== Rattus norvegicus 14-3-3 protein epsilon (Ywhae) ==

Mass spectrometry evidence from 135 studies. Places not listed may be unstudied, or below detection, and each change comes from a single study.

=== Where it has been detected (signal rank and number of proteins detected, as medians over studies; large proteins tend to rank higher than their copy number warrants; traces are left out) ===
* medial prefrontal cortex; rank 13 of 4500 (1 study)
* spermatids; rank 14 of 4200 (1 study)
* cerebellum molecular layer; rank 16 of 5100 (1 study)
* spermatocytes; rank 15 of 4300 (1 study)
* INS-1 832/13 cells; rank 13 of 3200 (1 study)
* nucleus accumbens; rank 19 of 5900 (2 studies, 8 to 30)
* cortical neurons; rank 15 of 3300 (2 studies)
* INS-1E cells; rank 22 of 6300 (2 studies, 21 to 23)
* cerebral cortex; rank 18 of 3900 (1 study)
* bone marrow mesenchymal stromal cells; rank 26 of 7300 (1 study)
* thymus; rank 20 of 3800 (1 study)
* medial amygdala; rank 22 of 4500 (1 study)
* spinal dorsal horn; rank 15 of 1700 (1 study)
* hippocampus; rank 24 of 4000 (11 studies, middle half 22 to 30)
* neocortex; rank 22 of 3300 (1 study)
* cerebellar white matter; rank 28 of 4900 (1 study)
* neurointermediate lobe of pituitary; rank 34 of 7400 (2 studies, 27 to 42)
* oligodendrocyte precursor cells; rank 29 of 3400 (1 study)
* cultured neuronal cells; rank 41 of 6300 (1 study)
* RCS cells; rank 32 of 3400 (1 study)
* heart primordium; rank 50 of 7200 (1 study)
* NR8383 cells; rank 36 of 3700 (2 studies, 32 to 41)
* ependymal cells; rank 21 of 1100 (1 study)
* primitive heart tube; rank 54 of 7100 (1 study)
* prostate; rank 46 of 3900 (1 study)
* spleen; rank 38 of 2600 (1 study)
* spinal cord; rank 61 of 6200 (3 studies, 17 to 97)
* PC12 cells; rank 47 of 3600 (3 studies, 13 to 100)
* brain; rank 47 of 3200 (9 studies, middle half 27 to 88)
* NR8383 macrophages; rank 31 of 1300 (1 study)
* trigeminal ganglion; rank 60 of 4800 (1 study)
* lateral septum; rank 54 of 3800 (1 study)
* frontal cortex; rank 69 of 5800 (2 studies, 43 to 95)
* INS-1 cells; rank 70 of 5000 (1 study)
* Sertoli cells; rank 67 of 4400 (1 study)
* visual cortex; rank 47 of 1900 (1 study)
* cardiac fibroblasts; rank 58 of 2800 (1 study)
* right atrium; rank 88 of 5700 (1 study)
* glomerulus; rank 98 of 6200 (1 study)
* left atrium; rank 95 of 5600 (1 study)
* bronchoalveolar lavage fluid; rank 30 of 470 (1 study)
* testis; rank 79 of 3000 (4 studies, 6 to 110)
* retina; rank 34 of 520 (2 studies, 20 to 48)
* astrocytes; rank 76 of 2200 (2 studies, 75 to 77)
* C6 cells; rank 52 of 1100 (2 studies, 30 to 75)
* cochlea; rank 76 of 2000 (1 study)
* cardiomyocytes; rank 110 of 3500 (4 studies, 58 to 150)
* atrial cardiomyocytes; rank 120 of 4400 (1 study)
* colon; rank 78 of 1800 (1 study)
* ovary; rank 90 of 2400 (1 study)
* primary hepatocytes; rank 86 of 2200 (1 study)
* lung; rank 150 of 5100 (3 studies, 13 to 160)
* cerebrospinal fluid; rank 67 of 990 (1 study)
* skeletal muscle; rank 110 of 2600 (2 studies, 50 to 170)
* left ventricle; rank 170 of 5400 (1 study)
* heart left ventricle; rank 140 of 3300 (5 studies, 120 to 240)
* cardiomyocyte-neuron co-culture; rank 130 of 2500 (1 study)
* R28 cells; rank 180 of 4200 (1 study)
* right ventricle; rank 160 of 3200 (2 studies, 130 to 180)
* heart ventricle; rank 130 of 2100 (1 study)
* kidney tubules; rank 220 of 5900 (1 study)
* heart; rank 160 of 2100 (14 studies, middle half 130 to 190)
* kidney; rank 280 of 4000 (6 studies, 60 to 370)
* liver; rank 260 of 3000 (14 studies, middle half 160 to 450)
* muscle; rank 190 of 1400 (1 study)
* urine; rank 230 of 1900 (1 study)
* gastrocnemius muscle; rank 120 of 400 (1 study)
* plantaris muscle; rank 210 of 1100 (1 study)
* tibialis anterior muscle; rank 180 of 640 (1 study)
* skin; rank 240 of 780 (1 study)
* periodontal ligament; rank 250 of 600 (1 study)
* submandibular gland; rank 730 of 4700 (1 study)
* liver microtissues; rank 440 of 880 (1 study)
* blood; rank 900 of 1400 (1 study)

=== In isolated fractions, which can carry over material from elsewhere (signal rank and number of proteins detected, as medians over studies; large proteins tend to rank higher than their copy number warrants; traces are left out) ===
* prefrontal cortex, cytosol; rank 7 of 1200 (2 studies)
* INS-1E cells, cytoplasm; rank 20 of 6800 (1 study)
* prefrontal cortex, synaptosol; rank 8 of 850 (1 study)
* prefrontal cortex, non-synaptic mitochondria; rank 13 of 960 (1 study)
* striatum, membranes; rank 25 of 2400 (1 study)
* hippocampus, synaptoneurosomes; rank 34 of 3800 (1 study)
* neonatal ventricular myocytes, culture medium; rank 17 of 620 (1 study)
* cultured neurons, membranes; rank 43 of 2300 (1 study)
* INS-1E cells, nucleus; rank 100 of 9300 (1 study)
* hippocampus, synaptosomes; rank 51 of 2100 (1 study)
* precision-cut lung slices, culture medium; rank 18 of 220 (1 study)
* INS-1E cells, membranes; rank 140 of 9300 (1 study)
* NR8383 macrophages, culture medium; rank 40 of 540 (1 study)
* C6 cells, culture medium; rank 51 of 630 (1 study)
* NR8383 cells, culture medium; rank 46 of 450 (1 study)
* cultured neuronal cells, culture medium; rank 130 of 2900 (1 study)
* PC12 cells, culture medium; rank 96 of 1600 (2 studies, 45 to 150)
* frontal cortex, synaptosomes; rank 200 of 6700 (1 study)
* outer renal cortex, depleted of abundant proteins; rank 94 of 1500 (1 study)
* juxtamedullary renal cortex, depleted of abundant proteins; rank 97 of 1500 (1 study)
* prefrontal cortex, synaptosomes; rank 140 of 1800 (1 study)
* BxPC-3 cells, extracellular vesicles (Homo sapiens with Rattus norvegicus); rank 120 of 960 (1 study)
* primary hepatocytes, culture medium; rank 140 of 720 (1 study)
* spermatids, manchette; rank 300 of 1700 (1 study)
* L6 myoblasts, membranes; rank 580 of 6200 (1 study)
* forebrain, nucleus; rank 220 of 850 (1 study)
* brain, synaptic vesicles; rank 380 of 2300 (2 studies, 210 to 550)
* right ventricle, mitochondria; rank 420 of 2500 (1 study)
* cardiomyocytes, membranes and myofilaments; rank 380 of 1500 (1 study)
* liver, microsomes; rank 790 of 5400 (1 study)

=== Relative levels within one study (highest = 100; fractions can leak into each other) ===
* brain 100, testis 50, skeletal muscle 49, lung 38, down to liver 20
* brain 100, testis 70, kidney 34, liver 26
* fractions of INS-1E cells: cytoplasm 100, whole 36, nucleus 16, membranes 8

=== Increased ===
* 7-day myotubes vs undifferentiated myoblasts — membrane-enriched fraction of rat L6 myoblast cell line differentiated into myotubes — 1.4-fold (n=3)

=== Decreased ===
* bile acid diet (1% w/w, 10 days) vs control diet — colonic epithelial cells isolated from male Wistar Munich rats — 1.3-fold (n=5)

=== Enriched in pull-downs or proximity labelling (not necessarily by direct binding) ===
* PDE3A1-mCherry pull-down vs mCherry alone — RFP-Trap pull-downs from neonatal rat ventricular myocytes — 2.2-fold (n=3)
* PDE3A2-mCherry pull-down vs mCherry alone — RFP-Trap pull-downs from neonatal rat ventricular myocytes — 2.8-fold (n=3)

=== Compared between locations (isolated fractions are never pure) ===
* synaptic vesicle fraction vs synaptosome fraction — Rattus norvegicus brain — 6.9-fold lower (n=3)
* brain vs liver — Rattus norvegicus — 3.6-fold higher (n=3)
* cytoplasm vs total lysate — Rattus norvegicus INS-1E cells — 2-fold higher (n=3)
* membrane fraction vs total lysate — Rattus norvegicus INS-1E cells — 5.7-fold lower (n=3)
* nucleus vs total lysate — Rattus norvegicus INS-1E cells — 2.3-fold lower (n=3)
* liver vs brain — Rattus norvegicus — 5.4-fold lower (n=8, technical repeats)
* skeletal muscle vs liver, both fresh frozen — Rattus norvegicus — 1.6-fold higher (n=4)
* skeletal muscle vs heart — Rattus norvegicus — 2.3-fold higher (n=8, technical repeats)
* testis vs liver, both fresh frozen — Rattus norvegicus — 2.6-fold higher (n=4)
* testis vs kidney — Rattus norvegicus — 2-fold higher (n=4)
* testis vs liver — Rattus norvegicus — 2.3-fold higher (n=3)